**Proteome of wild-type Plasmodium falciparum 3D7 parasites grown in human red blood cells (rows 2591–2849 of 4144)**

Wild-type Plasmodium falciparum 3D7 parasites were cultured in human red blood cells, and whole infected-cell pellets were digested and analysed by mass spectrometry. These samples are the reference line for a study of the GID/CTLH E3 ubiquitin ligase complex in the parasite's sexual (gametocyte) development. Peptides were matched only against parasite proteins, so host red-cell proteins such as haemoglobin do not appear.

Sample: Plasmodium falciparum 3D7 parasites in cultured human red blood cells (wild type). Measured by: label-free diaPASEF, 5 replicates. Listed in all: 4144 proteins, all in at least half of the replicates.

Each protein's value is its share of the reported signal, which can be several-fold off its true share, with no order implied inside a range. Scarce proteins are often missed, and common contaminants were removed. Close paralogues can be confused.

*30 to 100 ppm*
{"gene": "ABCB6", "description": "ABC transporter ATM1"}
{"gene": "DDX31", "description": "ATP-dependent DNA helicase DDX31"}
{"gene": "GCalpha", "description": "Guanylate cyclase alpha"}
{"gene": "IscU", "description": "Iron-sulfur cluster assembly protein IscU"}
{"gene": "K1", "description": "Potassium channel K1"}
{"gene": "MAL13P1.304", "description": "Uncharacterized protein MAL13P1.304"}
{"gene": "MED6", "description": "Mediator of RNA polymerase II transcription subunit 6"}
{"gene": "PDEalpha", "description": "cGMP-specific 3',5'-cyclic phosphodiesterase alpha"}
{"gene": "PDEbeta", "description": "Dual 3',5'-cyclic-AMP and -GMP phosphodiesterase beta"}
{"gene": "PF11_0455", "description": "Coiled-coil domain-containing protein PF3D7_1144200"}
{"gene": "PF12", "description": "Merozoite surface protein P12"}
{"gene": "PF14_0175", "description": "Protein PF3D7_1417600"}
{"gene": "PF3D7_0106900", "description": "2-C-methyl-D-erythritol 4-phosphate cytidylyltransferase, putative"}
{"gene": "PF3D7_0107800", "description": "Double-strand break repair protein MRE11"}
{"gene": "PF3D7_0207100", "description": "Uncharacterized protein PF3D7_0207100"}
{"gene": "PF3D7_0208100.1", "description": "C2 domain-containing protein"}
{"gene": "PF3D7_0208300", "description": "Uncharacterized protein"}
{"gene": "PF3D7_0208600", "description": "Ribosome-recycling factor"}
{"gene": "PF3D7_0215500", "description": "CID domain-containing protein"}
{"gene": "PF3D7_0217600", "description": "Uncharacterized protein"}
{"gene": "PF3D7_0218400", "description": "ATP-dependent RNA helicase DDX47, putative"}
{"gene": "PF3D7_0218600", "description": "Patatin-like phospholipase, putative"}
{"gene": "PF3D7_0219700", "description": "PRESAN domain-containing protein"}
{"gene": "PF3D7_0220600", "description": "Exported protein (Hyp9)"}
{"gene": "PF3D7_0220800", "description": "Cytoadherence linked asexual protein 2"}
{"gene": "PF3D7_0301600", "description": "Uncharacterized protein"}
{"gene": "PF3D7_0303600", "description": "Plasmoredoxin"}
{"gene": "PF3D7_0303800", "description": "IBR domain protein, putative"}
{"gene": "PF3D7_0305100", "description": "Uncharacterized protein"}
{"gene": "PF3D7_0315200", "description": "Circumsporozoite- and TRAP-related protein"}
{"gene": "PF3D7_0400300", "description": "Rifin"}
{"gene": "PF3D7_0404700", "description": "Cathepsin J"}
{"gene": "PF3D7_0405500", "description": "Uncharacterized protein"}
{"gene": "PF3D7_0405900", "description": "Apical sushi protein"}
{"gene": "PF3D7_0407500", "description": "Mitochondrial carrier protein, putative"}
{"gene": "PF3D7_0408600", "description": "Sporozoite invasion-associated protein 1"}
{"gene": "PF3D7_0408700", "description": "Perforin-like protein 1"}
{"gene": "PF3D7_0410300", "description": "Protein phosphatase PPM1, putative"}
{"gene": "PF3D7_0411300", "description": "Uncharacterized protein"}
{"gene": "PF3D7_0414300", "description": "Rab5-interacting protein, putative"}
{"gene": "PF3D7_0417000", "description": "Uncharacterized protein"}
{"gene": "PF3D7_0417800", "description": "Cdc2-related protein kinase 1"}
{"gene": "PF3D7_0425100", "description": "Uncharacterized protein"}
{"gene": "PF3D7_0503100", "description": "4-diphosphocytidyl-2-C-methyl-D-erythritol kinase, putative"}
{"gene": "PF3D7_0504400", "description": "RNA helicase"}
{"gene": "PF3D7_0506100", "description": "60S ribosomal subunit protein L24, putative"}
{"gene": "PF3D7_0508800", "description": "Single-stranded DNA-binding protein"}
{"gene": "PF3D7_0512300", "description": "CDK-activating kinase assembly factor MAT1"}
{"gene": "PF3D7_0513000", "description": "Uncharacterized protein"}
{"gene": "PF3D7_0513100", "description": "Apicomplexan specific coiled coil protein"}
{"gene": "PF3D7_0514100", "description": "DNA helicase"}
{"gene": "PF3D7_0518000", "description": "NOSIP domain-containing protein, putative"}
{"gene": "PF3D7_0522300", "description": "18S rRNA (Guanine-N(7))-methyltransferase, putative"}
{"gene": "PF3D7_0526100", "description": "Uncharacterized protein"}
{"gene": "PF3D7_0529300", "description": "Apicoplast TIC22 protein"}
{"gene": "PF3D7_0529900", "description": "RING zinc finger protein, putative"}
{"gene": "PF3D7_0530700", "description": "Methyltransferase domain-containing protein"}
{"gene": "PF3D7_0603000", "description": "Sde2_N_Ubi domain-containing protein"}
{"gene": "PF3D7_0608900", "description": "Uncharacterized protein"}
{"gene": "PF3D7_0611700", "description": "60S ribosomal protein L39"}
{"gene": "PF3D7_0613500", "description": "AP-3 complex subunit beta, putative"}
{"gene": "PF3D7_0615700", "description": "RNA and export factor binding protein, putative"}
{"gene": "PF3D7_0618100", "description": "Uncharacterized protein"}
{"gene": "PF3D7_0619200", "description": "Uncharacterized protein"}
{"gene": "PF3D7_0621400", "description": "Inner membrane complex protein 1j, putative"}
{"gene": "PF3D7_0624800", "description": "Uncharacterized protein"}
{"gene": "PF3D7_0625300", "description": "DNA polymerase 1, putative"}
{"gene": "PF3D7_0625600", "description": "Poly(A) polymerase"}
{"gene": "PF3D7_0626000", "description": "Uncharacterized protein"}
{"gene": "PF3D7_0626600", "description": "Uncharacterized protein"}
{"gene": "PF3D7_0627400", "description": "Mitochondrial import inner membrane translocase subunit TIM22"}
{"gene": "PF3D7_0630800", "description": "TPH domain-containing protein, putative"}
{"gene": "PF3D7_0702300", "description": "Sporozoite threonine and asparagine-rich protein"}
{"gene": "PF3D7_0705300", "description": "Origin recognition complex subunit 2"}
{"gene": "PF3D7_0706700", "description": "DNA mismatch repair protein MSH2, putative"}
{"gene": "PF3D7_0707500", "description": "Uncharacterized protein"}
{"gene": "PF3D7_0709900", "description": "Uncharacterized protein"}
{"gene": "PF3D7_0710200", "description": "Uncharacterized protein"}
{"gene": "PF3D7_0710300", "description": "Phosphatidate cytidylyltransferase"}
{"gene": "PF3D7_0717300", "description": "Transcription initiation factor IIE subunit alpha, putative"}
{"gene": "PF3D7_0717600", "description": "Uncharacterized protein"}
{"gene": "PF3D7_0720000", "description": "Exosome complex component CSL4, putative"}
{"gene": "PF3D7_0724400", "description": "Mitochondrial import inner membrane translocase subunit TIM14, putative"}
{"gene": "PF3D7_0728900", "description": "RNA-binding protein, putative"}
{"gene": "PF3D7_0800400", "description": "Rifin"}
{"gene": "PF3D7_0801500", "description": "Nucleolar protein 10, putative"}
{"gene": "PF3D7_0802600", "description": "Adenylyl cyclase beta"}
{"gene": "PF3D7_0803100", "description": "U3 small nucleolar RNA-associated protein 14, putative"}
{"gene": "PF3D7_0803500", "description": "AAA family ATPase, putative"}
{"gene": "PF3D7_0806100", "description": "Uncharacterized protein"}
{"gene": "PF3D7_0806300", "description": "Ferlin-like protein, putative"}
{"gene": "PF3D7_0808900", "description": "Rifin"}
{"gene": "PF3D7_0814400", "description": "Phospholipase DDHD1, putative"}
{"gene": "PF3D7_0815300", "description": "FAD-dependent monooxygenase, putative"}
{"gene": "PF3D7_0815500", "description": "Uncharacterized protein"}
{"gene": "PF3D7_0818600", "description": "BEM46-like protein, putative"}
{"gene": "PF3D7_0824800", "description": "Uncharacterized protein"}
{"gene": "PF3D7_0824900", "description": "Uncharacterized protein"}
{"gene": "PF3D7_0826300", "description": "SPRY domain, putative"}
{"gene": "PF3D7_0829400", "description": "Prolyl 4-hydroxylase subunit alpha, putative"}
{"gene": "PF3D7_0901500", "description": "Rifin"}
{"gene": "PF3D7_0901800", "description": "Uncharacterized protein"}
{"gene": "PF3D7_0902100", "description": "Serine/threonine protein kinase, FIKK family"}
{"gene": "PF3D7_0910400", "description": "Selenide water dikinase, putative"}
{"gene": "PF3D7_0911100", "description": "START domain-containing protein"}
{"gene": "PF3D7_0911200", "description": "Uncharacterized protein"}
{"gene": "PF3D7_0916900", "description": "Zinc finger protein, putative"}
{"gene": "PF3D7_0918800", "description": "Dihydrouridine synthase, putative"}
{"gene": "PF3D7_0925600", "description": "Protein yippee-like"}
{"gene": "PF3D7_0927000", "description": "HSP90 co-chaperone p23"}
{"gene": "PF3D7_0929000", "description": "Transcription initiation factor TFIID subunit 7, putative"}
{"gene": "PF3D7_0929700", "description": "Uncharacterized protein"}
{"gene": "PF3D7_0931700", "description": "PIH1 domain-containing protein, putative"}
{"gene": "PF3D7_0932100", "description": "Protein MAM3, putative"}
{"gene": "PF3D7_0935500", "description": "Plasmodium RESA N-terminal domain-containing protein"}
{"gene": "PF3D7_0936200", "description": "Plasmodium RESA N-terminal domain-containing protein"}
{"gene": "PF3D7_0937100", "description": "Uncharacterized protein"}
{"gene": "PF3D7_1002800", "description": "DnaJ protein, putative"}
{"gene": "PF3D7_1004800", "description": "ADP/ATP carrier protein, putative"}
{"gene": "PF3D7_1004900", "description": "Uncharacterized protein"}
{"gene": "PF3D7_1009000", "description": "Diphthine methyl ester synthase"}
{"gene": "PF3D7_1013200", "description": "Uncharacterized protein"}
{"gene": "PF3D7_1015400", "description": "RMI1_N domain-containing protein"}
{"gene": "PF3D7_1018200", "description": "Serine/threonine-protein phosphatase"}
{"gene": "PF3D7_1018600", "description": "tRNA(Phe) (4-demethylwyosine(37)-C(7)) aminocarboxypropyltransferase"}
{"gene": "PF3D7_1019600", "description": "PH domain-containing protein"}
{"gene": "PF3D7_1019700", "description": "Uncharacterized protein"}
{"gene": "PF3D7_1022800", "description": "4-hydroxy-3-methylbut-2-en-1-yl diphosphate synthase (Ferredoxin), putative"}
{"gene": "PF3D7_1023600", "description": "DUF4200 domain-containing protein"}
{"gene": "PF3D7_1024400", "description": "Uncharacterized protein"}
{"gene": "PF3D7_1025900", "description": "Uncharacterized protein"}
{"gene": "PF3D7_1032600", "description": "DUF155 domain-containing protein"}
{"gene": "PF3D7_1033100", "description": "S-adenosylmethionine decarboxylase/ornithine decarboxylase"}
{"gene": "PF3D7_1035900", "description": "PUM-HD domain-containing protein"}
{"gene": "PF3D7_1038500", "description": "Uncharacterized protein"}
{"gene": "PF3D7_1104700.1", "description": "DNA-directed RNA polymerase III subunit RPC8, putative"}
{"gene": "PF3D7_1106900", "description": "Uncharacterized protein"}
{"gene": "PF3D7_1107800", "description": "AP2 domain transcription factor, putative"}
{"gene": "PF3D7_1112700", "description": "Uncharacterized protein"}
{"gene": "PF3D7_1114000", "description": "Dynein light chain Tctex-type, putative"}
{"gene": "PF3D7_1115900", "description": "Palmitoyltransferase"}
{"gene": "PF3D7_1118600", "description": "Histone acetyltransferase"}
{"gene": "PF3D7_1118800", "description": "Actin-related protein 2/3 complex subunit 1, putative"}
{"gene": "PF3D7_1122200", "description": "JmjC domain-containing protein, putative"}
{"gene": "PF3D7_1123800", "description": "Structural maintenance of chromosomes protein 5"}
{"gene": "PF3D7_1125900", "description": "XTBD domain-containing protein, putative"}
{"gene": "PF3D7_1126100", "description": "Autophagy-related protein 7, putative"}
{"gene": "PF3D7_1128000.1", "description": "Uncharacterized protein"}
{"gene": "PF3D7_1128900", "description": "Uncharacterized protein"}
{"gene": "PF3D7_1132900", "description": "Glycine cleavage system H protein"}
{"gene": "PF3D7_1133900", "description": "Uncharacterized protein"}
{"gene": "PF3D7_1134600", "description": "Zinc finger protein, putative"}
{"gene": "PF3D7_1136600", "description": "Uncharacterized protein"}
{"gene": "PF3D7_1137700", "description": "Calcium-binding protein, putative"}
{"gene": "PF3D7_1140700", "description": "Chromo domain-containing protein"}
{"gene": "PF3D7_1141000", "description": "Uncharacterized protein"}
{"gene": "PF3D7_1141800", "description": "EELM2 domain-containing protein, putative"}
{"gene": "PF3D7_1143800", "description": "Oocyst capsule protein Cap93, putative"}
{"gene": "PF3D7_1144700", "description": "Apicoplast import protein Tic20, putative"}
{"gene": "PF3D7_1146800", "description": "Uncharacterized protein"}
{"gene": "PF3D7_1149600", "description": "DnaJ protein, putative"}
{"gene": "PF3D7_1201200", "description": "PRESAN domain-containing protein"}
{"gene": "PF3D7_1202800", "description": "DNA/RNA-binding protein, putative"}
{"gene": "PF3D7_1206000", "description": "Shewanella-like protein phosphatase 2"}
{"gene": "PF3D7_1208400", "description": "Amino acid transporter, putative"}
{"gene": "PF3D7_1212300", "description": "WD repeat-containing protein, putative"}
{"gene": "PF3D7_1214700", "description": "ABM domain-containing protein"}
{"gene": "PF3D7_1215800", "description": "Radial spoke head protein 9, putative"}
{"gene": "PF3D7_1216700", "description": "Perforin-like protein 2"}
{"gene": "PF3D7_1218400", "description": "Triose or hexose phosphate/phosphate translocator, putative"}
{"gene": "PF3D7_1218800", "description": "Secreted ookinete protein, putative"}
{"gene": "PF3D7_1220000", "description": "Zinc finger protein, putative"}
{"gene": "PF3D7_1220400", "description": "Debranching enzyme-associated ribonuclease, putative"}
{"gene": "PF3D7_1221000", "description": "Histone-lysine N-methyltransferase, H3 lysine-4 specific"}
{"gene": "PF3D7_1223300", "description": "DNA topoisomerase (ATP-hydrolyzing)"}
{"gene": "PF3D7_1223600", "description": "Uncharacterized protein PF3D7_1223600"}
{"gene": "PF3D7_1224200", "description": "BRO1 domain-containing protein, putative"}
{"gene": "PF3D7_1229800", "description": "Myosin J, putative"}
{"gene": "PF3D7_1233200.1", "description": "Uncharacterized protein"}
{"gene": "PF3D7_1234900", "description": "CHCH domain-containing protein"}
{"gene": "PF3D7_1235000", "description": "PIH1 domain-containing protein, putative"}
{"gene": "PF3D7_1239800", "description": "Uncharacterized protein"}
{"gene": "PF3D7_1241500", "description": "Uncharacterized protein"}
{"gene": "PF3D7_1242000", "description": "Sulfhydryl oxidase"}
{"gene": "PF3D7_1245300", "description": "NEDD8-conjugating enzyme UBC12, putative"}
{"gene": "PF3D7_1245900", "description": "Ankyrin-repeat protein, putative"}
{"gene": "PF3D7_1246700", "description": "Pyrid_ox_like domain-containing protein"}
{"gene": "PF3D7_1247500", "description": "Serine/threonine protein kinase, putative"}
{"gene": "PF3D7_1248400", "description": "Uncharacterized protein"}
{"gene": "PF3D7_1248600", "description": "GPI transamidase component PIG-S"}
{"gene": "PF3D7_1249600", "description": "Leucine-rich repeat protein"}
{"gene": "PF3D7_1252500", "description": "Uncharacterized protein"}
{"gene": "PF3D7_1252600", "description": "Esterase, putative"}
{"gene": "PF3D7_1252700", "description": "PRESAN domain-containing protein"}
{"gene": "PF3D7_1300200", "description": "Rifin"}
{"gene": "PF3D7_1307900", "description": "Tripartite motif protein, putative"}
{"gene": "PF3D7_1324300", "description": "Uncharacterized protein"}
{"gene": "PF3D7_1333600", "description": "U3 small nucleolar RNA-associated protein 4, putative"}
{"gene": "PF3D7_1334100", "description": "Origin recognition complex subunit 1"}
{"gene": "PF3D7_1337100", "description": "Protein kinase 6"}
{"gene": "PF3D7_1337400", "description": "Zinc finger protein, putative"}
{"gene": "PF3D7_1337500", "description": "Uncharacterized protein"}
{"gene": "PF3D7_1337900", "description": "Uncharacterized protein"}
{"gene": "PF3D7_1343400", "description": "DNA repair protein RAD5, putative"}
{"gene": "PF3D7_1343600", "description": "UDP-N-acetylglucosamine pyrophosphorylase, putative"}
{"gene": "PF3D7_1343800", "description": "Chloroquine resistance marker protein"}
{"gene": "PF3D7_1345200", "description": "Rhomboid protease ROM6, putative"}
{"gene": "PF3D7_1347100", "description": "DNA topoisomerase"}
{"gene": "PF3D7_1352200", "description": "U3 small nucleolar RNA-associated protein 15, putative"}
{"gene": "PF3D7_1356400", "description": "Phosphatase 2A regulatory subunit-related protein, putative"}
{"gene": "PF3D7_1357500", "description": "DNA helicase, putative"}
{"gene": "PF3D7_1360300", "description": "Uncharacterized protein"}
{"gene": "PF3D7_1365000", "description": "Nuclear speckle splicing regulatory protein 1 N-terminal domain-containing protein"}
{"gene": "PF3D7_1367400", "description": "Uncharacterized protein"}
{"gene": "PF3D7_1368800", "description": "DNA repair endonuclease XPF, putative"}
{"gene": "PF3D7_1404000", "description": "DNA-directed RNA polymerase II subunit RPB4, putative"}
{"gene": "PF3D7_1408800", "description": "Uncharacterized protein"}
{"gene": "PF3D7_1411200", "description": "RHOMBOID-like protein"}
{"gene": "PF3D7_1411300", "description": "DnaJ protein, putative"}
{"gene": "PF3D7_1415500", "description": "Uncharacterized protein"}
{"gene": "PF3D7_1416400", "description": "Uncharacterized protein"}
{"gene": "PF3D7_1417100", "description": "HRDC domain-containing protein"}
{"gene": "PF3D7_1420100", "description": "OHA domain-containing protein"}
{"gene": "PF3D7_1422300", "description": "DnaJ protein, putative"}
{"gene": "PF3D7_1425400", "description": "DEAD/DEAH box helicase, putative"}
{"gene": "PF3D7_1428200", "description": "Major facilitator superfamily domain-containing protein, putative"}
{"gene": "PF3D7_1429200", "description": "AP2 domain transcription factor AP2-O3, putative"}
{"gene": "PF3D7_1430500", "description": "Arp2/3 complex 34 kDa subunit"}
{"gene": "PF3D7_1433600", "description": "Signal peptidase complex subunit SPC1, putative"}
{"gene": "PF3D7_1439100", "description": "DEAD/DEAH box helicase, putative"}
{"gene": "PF3D7_1441500", "description": "Uncharacterized protein"}
{"gene": "PF3D7_1441600", "description": "Maspardin"}
{"gene": "PF3D7_1443700", "description": "Dephospho-CoA kinase, putative"}
{"gene": "PF3D7_1445500", "description": "Nuclear nucleic acid-binding protein C1D"}
{"gene": "PF3D7_1448300", "description": "Uncharacterized protein"}
{"gene": "PF3D7_1451200", "description": "Uncharacterized protein"}
{"gene": "PF3D7_1452500", "description": "Syntaxin-6, putative"}
{"gene": "PF3D7_1452600", "description": "DCB domain-containing protein"}
{"gene": "PF3D7_1453200", "description": "Uncharacterized protein"}
{"gene": "PF3D7_1454200", "description": "Uncharacterized protein"}
{"gene": "PF3D7_1455100", "description": "Protein tyrosine phosphatase, putative"}
{"gene": "PF3D7_1455700", "description": "Asparagine-rich protein"}
{"gene": "PF3D7_1456900", "description": "Uncharacterized protein"}
{"gene": "PF3D7_1461100", "description": "Uncharacterized protein"}
{"gene": "PF3D7_1462900", "description": "ATPase_AAA_core domain-containing protein"}
{"gene": "PF3D7_1463400", "description": "DNA-directed RNA polymerase III subunit RPC4, putative"}
{"gene": "PF3D7_1464000", "description": "YL1 nuclear protein, putative"}
{"gene": "PF3D7_1467100", "description": "3-methyladenine DNA glycosidase"}
{"gene": "PF3D7_1467500", "description": "DNA/RNA-binding protein KIN17, putative"}
{"gene": "PF3D7_1467700", "description": "CHCH domain-containing protein"}
{"gene": "PF3D7_1468200", "description": "Telomere length and silencing protein 1, putative"}
{"gene": "PF3D7_1474700", "description": "Protein kinase, putative"}
{"gene": "PF3D7_1475600", "description": "Bromodomain protein, putative"}
{"gene": "PF3D7_1479000", "description": "Acyl-CoA synthetase"}
{"gene": "PFE0100w", "description": "RING finger protein PFE0100w"}
{"gene": "PFS12P", "description": "Surface protein P12p"}
{"gene": "PMIX", "description": "Plasmepsin IX"}
{"gene": "PMX", "description": "Plasmepsin X"}
{"gene": "SufD", "description": "Iron-sulfur cluster assembly protein SufD"}